Drosophila melanogaster PMCA (Calcium-transporting ATPase)

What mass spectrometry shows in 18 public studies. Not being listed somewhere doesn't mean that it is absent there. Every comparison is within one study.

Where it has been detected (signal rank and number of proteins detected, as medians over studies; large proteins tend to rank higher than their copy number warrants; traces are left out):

• head; no. 290 of 5300 (3 studies, 120 to 400)
• flight muscle; no. 220 of 2200 (1 study)
• trachea; no. 160 of 700 (1 study)
• whole body; no. 380 of 3100 (3 studies, 310 to 450)
• midgut; no. 390 of 1900 (2 studies, 330 to 450)
• larva; no. 670 of 5100 (2 studies, 460 to 880)
• prepupa; no. 860 of 6900 (1 study)
• female reproductive tract; no. 470 of 1700 (1 study)
• S2R+ cells; no. 790 of 4200 (1 study)
• male accessory gland; no. 690 of 1500 (1 study)
• embryo; no. 780 of 1600 (1 study)
• testis; no. 1600 of 5700 (1 study)

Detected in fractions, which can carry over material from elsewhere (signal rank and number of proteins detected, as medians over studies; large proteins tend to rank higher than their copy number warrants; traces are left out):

• Kc167 cells, nucleus; no. 380 of 3600 (1 study)
• S2 cells, lipid droplets; no. 410 of 4100 (1 study)
• L2-4 cells, membranes; no. 970 of 3900 (1 study)

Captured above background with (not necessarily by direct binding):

• active TurboID-Rab2 Q65L vs inactive TurboID-Rab2 S20N [streptavidin pull-downs of biotinylated proteins from flies with pan-neuronal expression of TurboID-Rab2]: 2× (n=4)